Title: Homo sapiens STARD7 – StAR-related lipid transfer protein 7, mitochondrial [Q9NQZ5]

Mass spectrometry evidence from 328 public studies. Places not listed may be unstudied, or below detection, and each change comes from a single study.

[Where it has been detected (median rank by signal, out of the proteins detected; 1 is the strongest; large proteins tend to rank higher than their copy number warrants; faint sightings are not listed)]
- colon cancer cells — #950 of 6100 (1 study)
- heart — #1400 of 4200 (1 study)
- cancer cell lines — #2000 of 7300 (1 study)
- cultured adipocytes — #2000 of 6000 (1 study)
- high-grade glioma — #1800 of 4600 (1 study)
- skeletal muscle fibers — #1600 of 3200 (1 study)
- adrenal gland — #2400 of 6900 (2 studies, 1400 to 3400)
- Ramos cells — #2400 of 6800 (1 study)
- fibroblasts (Homo sapiens with Human betaherpesvirus 5) — #2400 of 6900 (1 study)
- diffuse intrinsic pontine glioma cells — #1900 of 4100 (1 study)
- left ventricle — #2400 of 6200 (3 studies, 2100 to 3100)
- chronic lymphocytic leukemia cells — #1900 of 4000 (2 studies, 1500 to 2300)
- left ventricle myocardium — #1700 of 2800 (1 study)
- cultured cancer cells — #3000 of 8300 (1 study)
- mature monocyte-derived dendritic cells — #2100 of 3800 (1 study)
- EGI-1 cells — #2600 of 5800 (1 study)
- OMM2.3 cells — #2000 of 3300 (1 study)
- lung adenocarcinoma cells — #2900 of 7100 (2 studies, 2100 to 3700)
- BT-20 cells — #3200 of 8100 (1 study)
- brain — #2600 of 5500 (2 studies, 2400 to 2800)
- induced hepatocytes — #2700 of 5900 (1 study)
- kidney — #2400 of 4500 (1 study)
- HAP1 cells — #3000 of 7200 (8 studies, middle half 2800 to 3800)
- lymphoma cell lines — #3400 of 9100 (1 study)
- OE33 cells — #2700 of 5500 (1 study)
- KM12C cells — #3000 of 6800 (1 study)
- myocardium — #1900 of 2800 (1 study)
- Flp-In T-REx 293 cells — #3400 of 8300 (1 study)
- Merkel cell carcinoma xenograft tumor (Homo sapiens with Mus musculus) — #3900 of 11000 (1 study)
- HL-60 cells — #2800 of 5600 (2 studies, 2300 to 3300)
- EBC-1 cells — #3200 of 7100 (1 study)
- NCI-H23 cells — #2900 of 6100 (2 studies, 2400 to 3500)
- monocyte-derived mature dendritic cells (Homo sapiens with Human alphaherpesvirus 1) — #2300 of 3900 (1 study)
- melanoma cells — #3300 of 7400 (1 study)
- CA1 region of hippocampus — #2800 of 5300 (1 study)
- white matter — #2400 of 3600 (3 studies, 1600 to 3600)
- medulloblastoma — #3600 of 8200 (1 study)
- MEL202 R625G-DEG cells — #3600 of 7900 (1 study)
- medulloblastoma tumor — #3700 of 8300 (1 study)
- Huh7 cells — #3600 of 7900 (6 studies, 3000 to 5700)
- hepatic progenitor cells — #2300 of 3400 (1 study)
- fibroblasts — #3500 of 7200 (2 studies, 2200 to 4700)
- skeletal muscle — #2600 of 4200 (3 studies, 2000 to 2800)
- iPSC-derived dopaminergic neurons — #3800 of 8800 (1 study)
- monocyte-derived mature dendritic cells — #2600 of 3900 (1 study)
- LX-2 cells — #3500 of 7300 (2 studies, 2900 to 4100)
- MV4-11 cells — #3400 of 6900 (2 studies, 2900 to 3900)
- pluripotent stem cells — #3100 of 5600 (1 study)
- A431 cells — #3700 of 8000 (2 studies, 2600 to 4900)
- bone marrow plasma cells — #2600 of 3900 (1 study)
- SK-BR-3 cells — #3100 of 5600 (1 study)
- CHME3 cells — #2600 of 3800 (1 study)
- A549 cells — #3800 of 7900 (7 studies, 2100 to 5400)
- A2780 cells — #3700 of 7600 (2 studies, 2800 to 4500)
- NCI-H1568 cells — #3600 of 7200 (1 study)
- HMy2.C1R cells — #3700 of 7700 (1 study)
- NCI-H660 cells — #4100 of 9500 (1 study)
- cerebral cortex — #3200 of 5500 (3 studies, 1900 to 3500)
- SK-MEL-28 cells — #4500 of 11000 (1 study)
- HepG2 cells — #3900 of 8000 (10 studies, middle half 3400 to 4600)
- MDA-MB-468 cells — #3500 of 6700 (3 studies, 3100 to 3700)
- prostate cancer organoids — #3600 of 7100 (1 study)
- SW480 cells — #3700 of 7400 (6 studies, 3000 to 5800)
- HEK293T cells — #3700 of 7400 (12 studies, middle half 3100 to 4100)
- hepatic stellate cells — #3500 of 6400 (1 study)
- SW620 cells — #3800 of 7300 (2 studies, 3600 to 3900)
- skin tumor — #3500 of 6500 (1 study)
- perirhinal cortex — #3100 of 4900 (1 study)
- Kasumi-1 cells — #2900 of 4200 (1 study)
- PC-3 cells — #3900 of 7500 (4 studies, 2800 to 4300)
- substantia nigra — #3200 of 5200 (1 study)
- RPMI-8226 cells — #3500 of 6200 (2 studies, 3400 to 3600)
- BT-474 cells — #3900 of 7700 (2 studies, 3600 to 4200)
- K562 cells — #3900 of 7500 (11 studies, middle half 2900 to 4600)
- SNU-387 cells — #3600 of 6300 (2 studies, 2500 to 4600)
- trophectoderm-like cells — #4200 of 8600 (1 study)
- U2OS cells — #4100 of 8300 (4 studies, 3700 to 4800)
- umbilical vein endothelial cells — #3600 of 6200 (2 studies, 3000 to 4100)
- germinal vesicle oocytes — #3500 of 6000 (1 study)
- OECM-1 cells — #3700 of 6700 (1 study)
- CD4+ T cells — #4000 of 7700 (1 study)
- HaCaT cells — #4300 of 9000 (2 studies, 3500 to 5100)
- dentate gyrus — #3200 of 4900 (1 study)
- LGG275 astrocytoma cells — #3300 of 5300 (1 study)
- RKO cells — #3900 of 7100 (4 studies, 2900 to 4300)
- mesenchymal stem cells — #3900 of 7200 (2 studies, 3300 to 4500)
- foreskin fibroblasts — #4400 of 9000 (1 study)
- MM.1S cells — #3900 of 7000 (3 studies, 3800 to 4500)
- BLM cells — #4100 of 7700 (1 study)
- HEK293 cells — #4100 of 7600 (18 studies, middle half 3700 to 4300)
- embryonic stem cells — #4300 of 8100 (4 studies, 3800 to 5900)
- MIA PaCa-2 cells — #3700 of 6100 (4 studies, 3200 to 4500)
- RC-K8 cells — #4200 of 7800 (1 study)
- induced pluripotent stem cells — #4200 of 7800 (10 studies, middle half 3600 to 4700)
- THP-1 cells — #3900 of 6600 (2 studies, 3600 to 4200)
- 22Rv1 cells — #4000 of 7000 (2 studies, 3400 to 4600)
- cortical organoids — #3700 of 6100 (1 study)
- Caco-2 cells — #4000 of 7100 (2 studies, 3500 to 4600)
- Flp-In 293 cells — #4200 of 7700 (1 study)
- entorhinal cortex — #3300 of 4800 (1 study)
- liver sinusoidal endothelial cells — #4000 of 6800 (1 study)
- DLD-1 cells — #4600 of 9300 (2 studies, 3800 to 5500)
- PANC-1 cells — #4400 of 8200 (2 studies, 4200 to 4500)
- 1321N1 cells — #5000 of 11000 (1 study)
- NCI-H2030 cells — #3900 of 6500 (2 studies, 3000 to 4700)
- glioblastoma cells — #4100 of 7200 (3 studies, 3700 to 4200)
- BT-549 cells — #4200 of 7500 (1 study)
- skin fibroblasts — #4100 of 7300 (2 studies, 3800 to 4500)
- H460 cells — #3900 of 6500 (1 study)
- OVCAR-8 cells — #4000 of 6600 (1 study)
- CD8+ CAR-T cells — #3900 of 6400 (1 study)
- cholangiocytes — #4200 of 7500 (1 study)
- HEL cells — #3600 of 5500 (1 study)
- LNCaP cells — #4000 of 6600 (3 studies, 3900 to 4000)
- monocyte-derived macrophages — #3800 of 5900 (3 studies, 1100 to 3900)
- valve interstitial cells — #4300 of 7600 (1 study)
- MEG-01 cells — #4200 of 7300 (2 studies, 3900 to 4500)
- iPSC-derived retinal pigment epithelium — #4300 of 7600 (1 study)
- lung — #4900 of 9800 (2 studies, 4100 to 5700)
- LS180 cells — #5200 of 11000 (1 study)
- retinal pigment epithelium — #4200 of 7100 (1 study)
- prefrontal cortex — #4600 of 8500 (1 study)
- H441 cells — #4400 of 7700 (2 studies, 3500 to 5300)
- NCI-H1975 cells — #4500 of 7900 (1 study)
- osteosarcoma cells — #4200 of 7100 (1 study)
- cultured breast cell line — #4200 of 6900 (1 study)
- MCF-7 cells — #4500 of 7800 (9 studies, middle half 3400 to 4700)
- differentiated neural progenitor cells — #3900 of 5900 (1 study)
- 293T cells (Homo sapiens with Severe acute respiratory syndrome coronavirus 2) — #4400 of 7600 (1 study)
- 293T cells — #4400 of 7600 (1 study)
- D283 Med cells — #5000 of 9600 (1 study)
- T cells — #3700 of 5400 (1 study)
- SH-SY5Y cells — #4600 of 8000 (6 studies, 3400 to 6500)
- MFM223 and MDA-MB-231 cells — #4300 of 6900 (1 study)
- A549 cells (Homo sapiens with Influenza A virus) — #4700 of 8600 (1 study)
- HUVEC-CS cells — #4000 of 5900 (1 study)
- LPS141 cells — #4700 of 8200 (1 study)
- AML cells — #4200 of 6600 (1 study)
- HEK293 Flp-In cells — #4700 of 8400 (1 study)
- renal proximal tubular epithelial cells — #4100 of 6400 (1 study)
- A549-ACE2 cells — #4100 of 6300 (1 study)
- HCT116 cells — #4500 of 7600 (8 studies, middle half 4200 to 4800)
- NCI-H929 cells — #4800 of 8500 (1 study)
- renal proximal tubular epithelial cells (Homo sapiens with BK polyomavirus) — #4200 of 6400 (1 study)
- A375 cells — #4800 of 8500 (2 studies, 4500 to 5200)
- HT-29 cells — #4500 of 7500 (3 studies, 2900 to 5200)
- Jurkat cells — #4600 of 7700 (5 studies, 3400 to 5800)
- MD55A3 cells — #4600 of 7700 (1 study)
- Hep3B2.1-7 cells — #4300 of 6600 (1 study)
- pericytes — #4300 of 6500 (1 study)
- LS1034 cells — #4700 of 7900 (1 study)
- metastatic pancreatic ductal adenocarcinoma tumor — #4400 of 7000 (1 study)
- jejunal mucosa — #4300 of 6400 (1 study)
- BE(2)-C cells — #4600 of 7400 (1 study)
- head and neck squamous cell carcinoma tumor — #5100 of 9200 (1 study)
- Huh7 cells (Homo sapiens with Severe acute respiratory syndrome coronavirus 2) — #4700 of 7600 (1 study)
- T-REx-293 cells — #5100 of 8900 (1 study)
- endothelial colony forming cells — #4900 of 8300 (1 study)
- ARPE-19 cells — #4900 of 8300 (1 study)
- iPSC-derived neurons — #4900 of 8100 (3 studies, 3900 to 5000)
- SK-N-BE(2) cells — #4700 of 7600 (1 study)
- SKM-1 cells — #4200 of 6000 (1 study)
- NALM-6 cells — #4900 of 8100 (1 study)
- KM12SM cells — #4400 of 6700 (1 study)
- breast tumor — #4500 of 6700 (1 study)
- SK-MEL-2 cells — #4400 of 6600 (1 study)
- induced neurons — #4800 of 7600 (3 studies, 2700 to 5100)
- pericytes (Homo sapiens with Human immunodeficiency virus 1 with Severe acute respiratory syndrome coronavirus 2) — #4400 of 6500 (1 study)
- prostate cancer cells — #5000 of 8400 (2 studies, 4400 to 5600)
- MCF10A cells — #4700 of 7400 (3 studies, 4000 to 5100)
- Caco-2 cells (Homo sapiens with Severe acute respiratory syndrome coronavirus 2) — #4700 of 7400 (1 study)
- iPSC-derived astrocytes (Homo sapiens with JC polyomavirus) — #4800 of 7600 (1 study)
- A549-ACE2 cells (Homo sapiens with Severe acute respiratory syndrome coronavirus 2) — #4400 of 6300 (1 study)
- TT cells — #5000 of 8100 (1 study)
- pericytes (Homo sapiens with Severe acute respiratory syndrome coronavirus 2) — #4500 of 6500 (1 study)
- MDA-MB-231 cells — #4700 of 7000 (7 studies, 3200 to 6400)
- bone marrow mesenchymal stem cells — #4700 of 7100 (1 study)
- SK-MEL-147 cells — #5000 of 8000 (1 study)
- SW1463 cells — #5200 of 8600 (1 study)
- VCaP cells — #4700 of 7100 (1 study)
- SEM cells — #5100 of 8100 (1 study)
- mobilized peripheral blood CD34+ cells — #5100 of 8300 (1 study)
- KBM-7 cells — #4900 of 7500 (1 study)
- OCI-Ly1 cells — #5000 of 7900 (1 study)
- T-ALL cells — #4900 of 7500 (1 study)
- osteoblasts — #4800 of 7100 (1 study)
- THP-1 macrophages (Homo sapiens with Vaccinia virus) — #4800 of 7200 (1 study)
- PSN1 cells — #5400 of 8900 (1 study)
- embryoid bodies — #4900 of 7200 (1 study)
- Calu-3 cells — #5000 of 7400 (2 studies, 4700 to 5200)
- HFFF-TERT fibroblasts (Homo sapiens with Human betaherpesvirus 5) — #5100 of 7800 (1 study)
- Ewing sarcoma cells — #5000 of 7300 (1 study)
- ovarian tumor — #5300 of 8100 (2 studies, 4500 to 6000)
- QBI-293 cells — #4900 of 7000 (1 study)
- leukemic stem/progenitor cells — #5200 of 7800 (1 study)
- pancreatic tumor — #5400 of 8200 (2 studies, 4700 to 6000)
- WM239A cells — #5000 of 7200 (1 study)
- iPSC-derived cardiomyocytes — #6200 of 11000 (1 study)
- SNU-C5 cells — #5300 of 8000 (1 study)
- U-87 MG cells — #5100 of 7400 (1 study)
- SNU-C5 cells (Homo sapiens with Escherichia coli) — #5700 of 9100 (1 study)
- glioma stem cells — #5500 of 8500 (2 studies, 4600 to 6500)
- JJN-3 cells — #5500 of 8400 (1 study)
- cerebral organoids — #5400 of 7800 (1 study)
- kidney tubular epithelial cells — #5900 of 9200 (1 study)
- colorectal tumor — #6100 of 10000 (1 study)
- HT-1080 cells — #5800 of 8500 (2 studies, 5600 to 5900)
- liver endothelial cells — #5900 of 8400 (1 study)

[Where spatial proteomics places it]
- mitochondrion — Flp-In 293 cells, A549 cells
- cytosol (UniProt gives mitochondrion) — U2OS cells, SGBS adipocytes, SGBS preadipocytes

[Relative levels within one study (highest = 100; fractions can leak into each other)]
- BT-20 cells 100, HCC38 cells 78, MCF7 cells 70, MDA-MB-157 cells 69, down to T47D cells 47
- SK-MEL-3 cells 100, G-361 cells 87, SH-4 cells 70, SK-MEL-1 cells 54, down to A375 cells 22
- Kasumi-10 cells 100, TMD5 cells 78, COG-LL-394h cells 78, MHH-CALL-4 cells 69, down to TALL-104 cells 36
- Huh7 cells 100, PH5CH hepatocytes 92, Hep3B cells 89, HepG2 cells 87, down to HLF cells 35
- PH5CH-LTm cells 100, PH5CM-LTb1 cells 95, Huh7 cells 92, PH5CH cells 84, down to HLF cells 32
- fractions of neural stem cells: cytosol 100, whole 81, nucleus 46
- fractions of MDA-MB-231 cells: motile vesicles 100, large extracellular vesicles 72, blebbisomes 29, small extracellular vesicles 5

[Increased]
- human A375 melanoma cells | A922500 (DGAT1 inhibitor, 72 h) vs untreated | 1.7-fold (n=3)
- human A673 Ewing sarcoma cells with doxycycline-inducible EWSR1-FLI1 shRNA | doxycycline-induced EWSR1-FLI1 knockdown vs untreated | 1.6-fold (n=3)
- human CHLA-25 Ewing sarcoma cells with doxycycline-inducible EWSR1-ERG shRNA | doxycycline-induced EWSR1-ERG knockdown vs untreated | 1.6-fold (n=3)
- human EW-7 Ewing sarcoma cells with doxycycline-inducible EWSR1-FLI1 shRNA | doxycycline-induced EWSR1-FLI1 knockdown vs untreated | 1.5-fold (n=3)
- mitochondria isolated from human HEK293 cells | YME1L siRNA vs control siRNA, in wild type | 3.9-fold (n=3)
- mitochondria isolated from human HEK293 cells | YME1L siRNA vs control siRNA, in Tim8b knockout | 3.2-fold (n=3)
- mitochondria isolated from human HEK293 cells | GTPBP8 knockout vs wild type | 1.7-fold (n=3)
- human HEK293 wild-type cells | hypoxia (1% O2, 1 week) vs normoxia (21% O2) | 2.1-fold (n=3)
- human HEK293T cells | chronic heat stress 39 °C for 1 day vs 37 °C, wild type | 1.6-fold (n=3)
- cultured human umbilical vein endothelial cells | interferon gamma vs untreated | 1.8-fold (n=3)
- proliferative early-passage human IMR90 lung fibroblasts | Inflachromene (5 days) vs untreated | 1.6-fold (n=3)
- human Ff-I01 iPSCs differentiated into hepatocyte-like cells in 2D culture | day 13 of differentiation vs day 0 iPSCs | 1.5-fold (n=3)
- human K029A melanoma cells | pitavastatin plus GGPP vs pitavastatin alone, in BRAF-inhibitor resistant cells | 1.4-fold (n=3)
- human LM3 hepatocellular carcinoma cells | MALAT1 knockdown vs negative control | 2.1-fold (n=3)
- human MM1.S multiple myeloma cells | dexamethasone plus spironolactone 10 µM vs dexamethasone alone | 1.8-fold (n=4)
- human PC3 prostate cancer cells vs human RWPE-1 benign prostate epithelial cells | PC3 prostate cancer cells vs benign RWPE-1 cells, both in MEM | 1.7-fold (n=3)
- human RPE1 cells arrested in G1 with palbociclib | palbociclib alone (enlarged) vs palbociclib plus Torin1 for 6 days | 1.4-fold (n=3)
- human RPE1 cells arrested in G1 with palbociclib | enlarged cells vs contact-inhibited cells, both in palbociclib for 6 days | 1.4-fold (n=3)
- human SK-N-BE2 neuroblastoma cells expressing Cas9 | MPP8 knockout vs non-targeting control | quantified only in MPP8 knockout (n=3)
- PMA-differentiated human THP-1 macrophages | MVA infection (12 h) vs mock-infected (12 h) | 1.8-fold (n=2)
- PMA-differentiated human THP-1 macrophages | MVA infection with cytosine arabinoside (12 h) vs mock-infected (12 h) | 1.8-fold (n=2)
- small extracellular vesicles from human triple-negative breast cancer cells | chloroquine vs untreated, both in MAP1LC3B knockout | 1.5-fold (n=2)
- human U251 glioblastoma cells under continuous temozolomide treatment | temozolomide for 6 days vs untreated | 1.6-fold (n=5)

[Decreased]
- human A673 Ewing sarcoma cells | 3D culture vs 2D adherent culture, control shGFP cells | 1.3-fold (n=3)
- human ASC/TERT1 adipose-derived mesenchymal stem cells carrying an empty vector | osteogenic induction for 14 days vs growth medium (day 0), mock control cells | 1.8-fold (n=3)
- human Calu-3 cells | SARS-CoV-2 infection (24 h) vs mock | 1.4-fold (n=3)
- embryoid bodies differentiated from human H9 embryonic stem cells vs human H9 embryonic stem cells | embryoid body differentiation vs undifferentiated stem cells | 1.5-fold (n=3)
- human HEK293 cells | BI03058451 (1 µM, 24 h) vs DMSO | 2-fold (n=3)
- human HEK293 cells | cycloheximide (100 µg/ml, 24 h) vs DMSO | 1.9-fold (n=3)
- human HEK293 cells | CC-885 (1 µM, 24 h) vs DMSO | 1.9-fold (n=3)
- hepatic progenitor cells (day 9 of differentiation) derived from human embryonic stem cells | HNF4A DNA-binding domain deletion vs wild type, at day 9 | 2.6-fold (n=4)
- human Huh7.5 hepatoma cells transduced with lentivirus | Zika virus infection vs mock, in empty-vector control cells | 4.9-fold (n=4)
- human Huh7.5 hepatoma cells transduced with lentivirus | dengue virus 2 infection vs mock, in empty-vector control cells | 2.9-fold (n=5)
- human hiPSC-derived Ngn2-induced neurons vs human hiPSCs | Ngn2-induced neurons (18 days) vs hiPSCs | 2.4-fold (n=2)
- H9 human embryonic stem cells differentiating into induced neurons by NGN2 induction | day 4 vs day 0 of neuronal differentiation | 1.6-fold (n=2)
- H9 human embryonic stem cells differentiating into induced neurons by NGN2 induction | day 6 vs day 0 of neuronal differentiation | 1.5-fold (n=2)
- human iPSC-derived cells carrying doxycycline-inducible NGN2, cultured feeder-free | day 7 of neuronal induction vs undifferentiated iPSCs | 1.9-fold (n=3)
- human iPSC-derived cells carrying doxycycline-inducible NGN2, cultured feeder-free | day 14 of neuronal induction vs undifferentiated iPSCs | 1.8-fold (n=3)
- human iPSC-derived cardiomyocytes | day 60 vs day 5 of maturation, cTnC D65A mutant | 19-fold (n=3)
- human induced pluripotent stem cells differentiated into keratinocytes in culture | day 17 of differentiation vs day 0 | 2.1-fold (n=5)
- human KOLF2.1J iPSCs differentiated into neurons in culture | day 3 of neuronal differentiation vs undifferentiated iPSCs | 1.7-fold (n=5)
- human KOLF2.1J iPSCs differentiated into neurons in culture | day 7 of neuronal differentiation vs undifferentiated iPSCs | 2-fold (n=5)
- human KOLF2.1J iPSCs differentiated into neurons in culture | day 21 of neuronal differentiation vs undifferentiated iPSCs | 1.5-fold (n=5)
- human KOLF2.1J iPSCs differentiated into neurons in culture | day 28 of neuronal differentiation vs undifferentiated iPSCs | 1.7-fold (n=5)
- human K029A melanoma cells | pitavastatin (24 h) vs DMSO, in BRAF-inhibitor resistant cells | 1.3-fold (n=3)
- human K029A melanoma cells | chronic BRAF-inhibitor resistant vs parental, both DMSO-treated | 2.5-fold (n=3)
- human LUHMES cells differentiated towards neurons in culture | day 15 of differentiation vs day 0, wild type | 1.8-fold (n=3)
- human MCF7 breast cancer cells | STARD7 shRNA knockdown vs control shRNA | quantified only in control (n=3)
- human MCF7 breast cancer cells | long-term estrogen-deprived (LTED) cells in their own estrogen-free medium vs parental cells in normal medium | 1.7-fold (n=3)
- human MDA-MB-231 breast cancer cells | CD44 siRNA knockdown vs control | 1.3-fold (n=3)
- human MM1.S multiple myeloma cells | dexamethasone vs solvent control | 1.6-fold (n=4)
- monocyte-derived myeloid cells from healthy human blood donors | CAF-induced MDSC vs immature dendritic cells | 2-fold (n=3)
- human PC3 cells | compound T (48 h) vs DMSO | 1.7-fold (n=3)
- human induced pluripotent stem cell-derived retinal pigment epithelium monolayers | 48 h after enzymatic dissociation vs undissociated monolayer | 1.5-fold (n=3)
- human SH-SY5Y neuroblastoma cells | FT671 vs DMSO, undifferentiated | 1.5-fold (n=3)
- human SW1222 colorectal cancer cells | hypoxia vs normoxia, both at pH 6.4 | 1.8-fold (n=3)
- human SW1222 colorectal cancer cells | acidic pH 6.4 vs pH 7.4, both in hypoxia | 1.5-fold (n=3)
- human SW620 colorectal adenocarcinoma cells vs human SW480 colorectal adenocarcinoma cells | SW620 vs SW480 cells | 1.8-fold (n=3)

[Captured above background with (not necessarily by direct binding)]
- anti-His pull-downs from human HEK293T Flp-In T-REx cells after DSP cross-linking and digitonin lysis | AFG3L2-His pull-down vs cells without His-tagged bait | 2.7-fold (n=4)
- XO44 probe pull-downs from human MV4-11 cells | 1 µM XO44 probe vs no probe (DMSO only) | quantified only in Probe only (n=2)
- streptavidin pull-downs from human cells with doxycycline-induced NRAS Q61R expression after 14 days of senescence induction | 673A-MA probe pull-down vs DMSO no-probe control | quantified only in 673A-MA probe (n=4)
- biotin-azide Neutravidin pull-downs of photo-crosslinked probe-labelled proteins from human SJSA-1 cells | OP-1 probe (10 µM) vs null probe (20 µM) | quantified only in OP-1 probe (n=4)
- anti-GFP pull-downs from human U2OS cells | GFP-VPS4a pull-down vs GFP control pull-down | 4.5-fold (n=3)

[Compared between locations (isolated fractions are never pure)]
- Homo sapiens | HLE cells vs PH5CH hepatocytes | 2-fold lower (n=3)
- extracellular vesicles from human MDA-MB-231 breast cancer cells | MoVes vs small EVs | 19-fold higher (n=3)
- human neural stem cells | nucleus vs whole cell input | 1.7-fold lower (n=4)
- human neural stem cells | nucleus vs cytosol | 2.2-fold lower (n=4)
- Homo sapiens | whole adipose tissue vs stromal vascular fraction | 1.8-fold higher (n=7)